Title: At5g14790 (TOG domain-containing protein) in Arabidopsis thaliana

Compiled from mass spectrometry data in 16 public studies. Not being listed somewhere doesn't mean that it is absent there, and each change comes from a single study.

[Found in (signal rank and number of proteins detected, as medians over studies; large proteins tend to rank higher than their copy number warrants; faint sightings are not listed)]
whole plant — rank 2400 of 7700 (2 studies, 1700 to 3100)
root — rank 2800 of 7600 (3 studies, 2300 to 3900)
shoot — rank 3100 of 6100 (2 studies, 2700 to 3500)
seedling — rank 3000 of 5600 (8 studies, middle half 2700 to 3300)
cell suspension culture — rank 3200 of 4800 (1 study)

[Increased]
roots of 14-day-old Arabidopsis thaliana seedlings grown on MS Gelzan plates | proUBQ10::sfGFP-MfnG (OMY-producing) vs wild type | 1.6-fold (n=3)
Arabidopsis thaliana Col-0 plants | nitrogen starvation vs control with nitrogen | 1.5-fold (n=4)
Arabidopsis thaliana plants | nitrogen starvation vs control with nitrogen, in atg5 knockout | 1.8-fold (n=4)

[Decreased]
leaves of 28-day-old Arabidopsis thaliana plants | pNHP1 line vs wild type | 1.6-fold (n=3)
leaves of 28-day-old Arabidopsis thaliana plants | pNHP2 line vs wild type | 2.2-fold (n=3)
seeds of Arabidopsis thaliana accession Cvi-0 vs seeds of Arabidopsis thaliana accession Col-0 | Cvi-0 vs Col-0, imbibed seeds, monosomal fraction | 2.3-fold (n=3)
seeds of Arabidopsis thaliana accession Cvi-0 vs seeds of Arabidopsis thaliana accession Col-0 | Cvi-0 vs Col-0, imbibed seeds, polysomal fraction | 3.1-fold (n=3)
whole seedlings of Arabidopsis thaliana Col-0 grown 3 days in the dark | 24 h white light vs 0 h (etiolated) | 2-fold (n=3)
whole seedlings of Arabidopsis thaliana Col-0 grown 3 days in the dark | 48 h white light vs 0 h (etiolated) | 2.5-fold (n=3)
whole seedlings of Arabidopsis thaliana Col-0 grown 3 days in the dark | 72 h white light vs 0 h (etiolated) | 2.2-fold (n=3)
whole seedlings of Arabidopsis thaliana Col-0 grown 3 days in the dark | 96 h white light vs 0 h (etiolated) | 3-fold (n=3)
Arabidopsis thaliana Col-0 plants | carbon starvation vs control with carbon | 2.2-fold (n=4)
Arabidopsis thaliana plants | carbon starvation vs control with carbon, in atg7 knockout | 1.5-fold (n=4)